# BST1, ADP-ribosyl cyclase/cyclic ADP-ribose hydrolase 2, Homo sapiens [Q10588] (entries 1 to 175 of 350)

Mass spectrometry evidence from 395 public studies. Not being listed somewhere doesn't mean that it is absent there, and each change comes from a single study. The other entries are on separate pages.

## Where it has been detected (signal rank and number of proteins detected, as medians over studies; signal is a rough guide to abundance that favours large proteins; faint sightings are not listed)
* pelvis  no. 210 of 5400 (1 study)
* vertebra  no. 260 of 5700 (1 study)
* blood neutrophils  no. 210 of 3500 (10 studies, middle half 140 to 250)
* white blood cells  no. 190 of 2100 (2 studies, 150 to 230)
* neutrophils  no. 230 of 2900 (5 studies, 170 to 930)
* sputum  no. 190 of 1600 (2 studies, 150 to 230)
* cardiac fibroblasts  no. 310 of 3900 (1 study)
* temporal artery  no. 340 of 4200 (1 study)
* vertebra bone marrow  no. 480 of 5400 (1 study)
* 3D bone model  no. 390 of 3300 (1 study)
* skull  no. 440 of 4200 (2 studies, 420 to 460)
* amniotic fluid  no. 300 of 1700 (2 studies, 160 to 440)
* pelvis bone marrow  no. 630 of 5500 (1 study)
* cultured adipocytes  no. 670 of 6000 (1 study)
* occipital artery  no. 560 of 4200 (1 study)
* thoracic aorta  no. 720 of 6800 (1 study)
* hepatic stellate cells  no. 700 of 6400 (1 study)
* feces  no. 220 of 610 (1 study)
* leukocytes  no. 260 of 880 (1 study)
* feces (microbial community with Homo sapiens)  no. 120 of 180 (3 studies, 100 to 1100)
* gingival crevicular fluid  no. 270 of 880 (1 study)
* valve interstitial cells  no. 950 of 7600 (1 study)
* meninges  no. 630 of 3100 (1 study)
* low-density neutrophils  no. 640 of 3200 (1 study)
* stool  no. 220 of 370 (1 study)
* kidney stone  no. 240 of 400 (1 study)
* monocytes (Homo sapiens with Zika virus)  no. 640 of 2800 (1 study)
* skull bone marrow  no. 810 of 4300 (1 study)
* gingival crevicular fluid (Homo sapiens with microbial community)  no. 610 of 2500 (1 study)
* IMR-90 cells  no. 1100 of 7500 (1 study)
* bronchoalveolar lavage fluid (Homo sapiens with Severe acute respiratory syndrome coronavirus 2)  no. 340 of 720 (1 study)
* uterine fluid  no. 620 of 2400 (1 study)
* aortic valve  no. 770 of 3800 (1 study)
* glomeruli  no. 810 of 4000 (2 studies, 690 to 940)
* brown adipocytes  no. 730 of 3100 (1 study)
* peripheral blood AML blasts  no. 980 of 5500 (1 study)
* ovary  no. 800 of 3600 (2 studies, 590 to 1000)
* epiretinal membrane  no. 460 of 1200 (1 study)
* carotid atherosclerotic plaque  no. 900 of 4400 (1 study)
* blood plasma  no. 400 of 840 (7 studies, 240 to 520)
* bronchoalveolar lavage fluid  no. 600 of 1900 (4 studies, 320 to 840)
* breast  no. 1200 of 7300 (1 study)
* internal thoracic artery endothelial cells  no. 810 of 3000 (1 study)
* monocytes  no. 800 of 2900 (4 studies, 400 to 1500)
* cerebral thrombus  no. 340 of 530 (1 study)
* iris  no. 790 of 2800 (1 study)
* peripheral blood leukemia cells  no. 1100 of 5600 (3 studies, 960 to 1900)
* dermal fibroblasts  no. 1200 of 5700 (7 studies, 750 to 3600)
* coronary artery smooth muscle cells  no. 940 of 3600 (2 studies, 900 to 970)
* drain fluid  no. 600 of 1500 (1 study)
* bone marrow mesenchymal stromal cells  no. 1100 of 4800 (2 studies, 360 to 1900)
* head and neck squamous cell carcinoma tumor  no. 1600 of 9200 (1 study)
* mural thrombus  no. 680 of 1700 (1 study)
* saliva  no. 450 of 770 (7 studies, 270 to 710)
* surgical drain fluid  no. 700 of 1700 (1 study)
* synovial fibroblasts  no. 1100 of 4100 (2 studies, 1000 to 1200)
* mitral valve  no. 740 of 1900 (2 studies, 510 to 970)
* right atrial appendage  no. 1100 of 3900 (1 study)
* blood  no. 1000 of 3400 (1 study)
* urine  no. 640 of 1300 (10 studies, middle half 460 to 970)
* lung microvascular endothelial cells  no. 1200 of 4600 (1 study)
* adipose tissue mast cells  no. 1000 of 3000 (1 study)
* interventricular septum  no. 1400 of 5400 (1 study)
* colon  no. 1300 of 4800 (3 studies, 1300 to 3400)
* skin fibroblasts  no. 1400 of 5000 (4 studies, 1200 to 2000)
* soleus muscle  no. 1500 of 5800 (1 study)
* thrombus  no. 820 of 1800 (2 studies, 600 to 1000)
* glomerulus  no. 840 of 1800 (4 studies, 610 to 1500)
* H226 cells  no. 1100 of 3100 (1 study)
* bile duct  no. 600 of 880 (1 study)
* subcutaneous adipose tissue  no. 1300 of 3900 (3 studies, 810 to 1400)
* dental plaque (microbial community with Homo sapiens)  no. 1000 of 2500 (1 study)
* olfactory mucosa  no. 1200 of 3300 (1 study)
* THP-1 cells  no. 1600 of 5500 (14 studies, middle half 1100 to 1900)
* pancreatic tumor  no. 1500 of 5100 (4 studies, 1500 to 3900)
* THP-1 macrophages  no. 1500 of 4800 (8 studies, middle half 1100 to 2000)
* OCI-AML2 cells  no. 1600 of 5200 (2 studies, 1500 to 1700)
* right atrium  no. 1600 of 5200 (2 studies, 1400 to 1800)
* liver metastasis  no. 1900 of 7000 (1 study)
* ML-2 cells  no. 1700 of 5800 (1 study)
* SKM-1 cells  no. 1800 of 6000 (1 study)
* cerebrospinal fluid  no. 910 of 1600 (2 studies, 900 to 930)
* cardiac microtissue  no. 1300 of 3300 (1 study)
* monocyte-derived macrophages  no. 1700 of 5700 (5 studies, 740 to 3700)
* urinary bladder  no. 1600 of 4600 (1 study)
* femoral artery  no. 1500 of 3600 (1 study)
* PL-21 cells  no. 1800 of 5700 (1 study)
* skin mast cells  no. 1300 of 2900 (1 study)
* cancer-associated fibroblasts  no. 2000 of 6400 (1 study)
* myocardium  no. 1900 of 6000 (1 study)
* adipocytes  no. 1500 of 3700 (2 studies, 1100 to 1900)
* endothelial colony forming cells  no. 2300 of 8300 (1 study)
* pancreatic stellate cells  no. 890 of 1300 (1 study)
* spleen  no. 1400 of 3200 (1 study)
* lung  no. 1900 of 5800 (5 studies, 720 to 5000)
* peripheral blood mononuclear cells  no. 2000 of 6100 (4 studies, 1200 to 2500)
* astrocytes (Homo sapiens with Severe acute respiratory syndrome coronavirus 2)  no. 1900 of 5600 (1 study)
* pancreatic tumor stroma  no. 1200 of 1900 (1 study)
* visceral adipose tissue  no. 1300 of 2400 (2 studies, 1200 to 1400)
* fibroblasts  no. 2000 of 5700 (6 studies, 800 to 5000)
* iPSC-derived macrophages  no. 2300 of 7200 (2 studies, 930 to 3600)
* liver endothelial cells  no. 2500 of 8400 (1 study)
* appendix  no. 1200 of 2000 (1 study)
* kidney tubules  no. 1900 of 5000 (1 study)
* astrocytes (Homo sapiens with Human immunodeficiency virus 1 with Severe acute respiratory syndrome coronavirus 2)  no. 2100 of 5600 (1 study)
* intermediate monocytes  no. 1800 of 4100 (1 study)
* municipal wastewater influent (microbial community with Homo sapiens)  no. 2600 of 9000 (1 study)
* microglia  no. 2400 of 7200 (1 study)
* infrarenal aorta  no. 1300 of 2300 (1 study)
* prostate  no. 1400 of 2500 (1 study)
* glioblastoma  no. 2600 of 8300 (2 studies, 2300 to 2800)
* mobilized peripheral blood CD34+ cells  no. 2600 of 8300 (1 study)
* HMEC-1 cells  no. 1700 of 3300 (1 study)
* blood outgrowth endothelial cells  no. 2700 of 8300 (1 study)
* Hs 578T cells  no. 2200 of 5800 (1 study)
* thyroid  no. 1400 of 2200 (1 study)
* AML cells  no. 2400 of 6300 (2 studies, 820 to 3900)
* iPSC-derived endothelial cells  no. 2400 of 6700 (1 study)
* Mono-Mac-6 cells  no. 2300 of 6000 (1 study)
* carotid artery  no. 1400 of 2200 (1 study)
* coronary artery endothelial cells  no. 1900 of 3900 (2 studies, 680 to 3100)
* high-grade glioma  no. 2100 of 4600 (1 study)
* bone marrow plasma cells  no. 1600 of 2800 (1 study)
* thyroid gland  no. 2000 of 4100 (2 studies, 1900 to 2100)
* KGN cells  no. 2000 of 4100 (1 study)
* intestine  no. 1500 of 2200 (1 study)
* pancreatic stroma  no. 2300 of 5300 (1 study)
* kidney  no. 1700 of 2900 (3 studies, 710 to 2500)
* Kasumi-1 cells  no. 2300 of 5200 (2 studies, 1400 to 3200)
* skin  no. 2200 of 4700 (5 studies, 660 to 2800)
* leukemic stem/progenitor cells  no. 2800 of 7800 (1 study)
* astrocytes  no. 2200 of 4800 (2 studies, 1900 to 2600)
* HUVEC  no. 2800 of 7300 (4 studies, 2300 to 5500)
* cardiac endothelial cells  no. 3000 of 8400 (1 study)
* left atrium  no. 2400 of 5300 (1 study)
* proximal tubular epithelial cells  no. 2600 of 6400 (1 study)
* metastatic pancreatic ductal adenocarcinoma tumor  no. 2800 of 7000 (1 study)
* DKFZ-BT66 cells  no. 2500 of 5700 (1 study)
* brain microvascular endothelial cells  no. 2700 of 6500 (2 studies, 2600 to 2700)
* kidney endothelial cells  no. 3100 of 8500 (1 study)
* aortic endothelial cells  no. 3100 of 8600 (1 study)
* meibomian gland carcinoma cells  no. 2100 of 3800 (1 study)
* AML blasts  no. 2600 of 5800 (2 studies, 1300 to 3800)
* myotubes  no. 2300 of 4800 (1 study)
* endothelial cells  no. 2200 of 4300 (1 study)
* NB4 cells  no. 2100 of 3800 (1 study)
* T cells  no. 2000 of 3400 (1 study)
* skeletal muscle fibers  no. 2000 of 3200 (1 study)
* lung tumor  no. 2400 of 4700 (3 studies, 1600 to 2600)
* left ventricle  no. 2600 of 5600 (4 studies, 1700 to 3500)
* pleura  no. 2600 of 5500 (1 study)
* olfactory neuroepithelial cells  no. 1900 of 2900 (1 study)
* liver sinusoidal endothelial cells  no. 2900 of 6800 (1 study)
* THP-1 macrophages (Homo sapiens with Vaccinia virus)  no. 3000 of 7200 (1 study)
* THP-1 cells (Homo sapiens with Semliki Forest virus)  no. 2500 of 4900 (1 study)
* jejunal mucosa  no. 2900 of 6400 (1 study)
* melanoma  no. 2900 of 6100 (2 studies, 2000 to 3700)
* iPSC-derived myoblasts  no. 2800 of 5700 (1 study)
* colon submucosa/wall  no. 2000 of 3000 (1 study)
* lung endothelial cells  no. 3500 of 8500 (1 study)
* HFFF-TERT fibroblasts (Homo sapiens with human cytomegalovirus)  no. 2900 of 5800 (1 study)
* OCI-AML3 cells  no. 3000 of 6000 (1 study)
* U937 cells  no. 2700 of 4900 (5 studies, 1100 to 4700)
* CD34+ bone marrow cells  no. 2500 of 4100 (1 study)
* nasal mucosa  no. 2500 of 4000 (1 study)
* bone marrow mesenchymal stem cells  no. 2500 of 4000 (1 study)
* cholangiocytes  no. 3500 of 7500 (1 study)
* colorectal tumor  no. 3600 of 8000 (2 studies, 3100 to 4200)
* rectal cancer  no. 2600 of 4000 (1 study)
* synovial membrane  no. 3400 of 7000 (1 study)
* lentoid bodies  no. 3800 of 8700 (1 study)
* liver  no. 3000 of 5100 (9 studies, middle half 2600 to 3600)
* craniopharyngioma  no. 2500 of 3600 (1 study)
* HFFF-TERT fibroblasts (Homo sapiens with Human betaherpesvirus 5)  no. 3300 of 6200 (1 study)
* ME-1 cells  no. 3200 of 5800 (1 study)